byr3 (Cellular nucleic acid-binding protein homolog) in Schizosaccharomyces pombe

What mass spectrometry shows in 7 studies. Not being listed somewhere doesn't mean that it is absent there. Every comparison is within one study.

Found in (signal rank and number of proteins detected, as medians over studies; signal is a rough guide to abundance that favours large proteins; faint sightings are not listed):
* cultured cells | rank 600 of 2400 (4 studies, 450 to 960)

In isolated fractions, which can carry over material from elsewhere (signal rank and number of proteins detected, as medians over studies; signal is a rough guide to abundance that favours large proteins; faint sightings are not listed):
* cultured cells, culture medium | rank 630 of 2800 (1 study)

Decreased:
* thiamine (4 h, slp1 repression) vs 0 h — fission yeast p41-nmt1:slp1 cells grown in EMM — 1.8x (n=4)
* thiamine (5 h, slp1 repression) vs 0 h — fission yeast p41-nmt1:slp1 cells grown in EMM — 1.9x (n=4)
* thiamine (6 h, slp1 repression) vs 0 h — fission yeast p41-nmt1:slp1 cells grown in EMM — 3.2x (n=4)
* phosphate-free medium for 4 h vs before starvation — Schizosaccharomyces pombe whole-cell lysates — 1.4x
* phosphate-free medium for 8 h vs before starvation — Schizosaccharomyces pombe whole-cell lysates — 1.6x
* phosphate-free medium for 12 h vs before starvation — Schizosaccharomyces pombe whole-cell lysates — 2.1x
* phosphate-free medium for 24 h vs before starvation — Schizosaccharomyces pombe whole-cell lysates — 3.6x

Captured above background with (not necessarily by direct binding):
* Bin3-Protein A pull-down vs untagged control pull-down — Protein A pull-downs from Schizosaccharomyces pombe cells — quantified only in Bin3 bait (n=2)